## Clostridioides difficile exoA, Exodeoxyribonuclease

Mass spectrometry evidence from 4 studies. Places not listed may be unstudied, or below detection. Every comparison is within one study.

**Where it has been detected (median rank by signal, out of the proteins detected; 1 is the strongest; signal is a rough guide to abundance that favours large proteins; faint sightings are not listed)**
spores | #640 of 1100 (1 study)
cultured cells | #890 of 1300 (2 studies, 760 to 1000)
cultured cells (Clostridioides difficile with Agathobacter rectalis) | #1200 of 1700 (1 study)

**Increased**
Clostridioides difficile 630 grown anaerobically in mGAM medium | co-culture with Agathobacter rectalis vs mono-culture | 1.7x (n=4)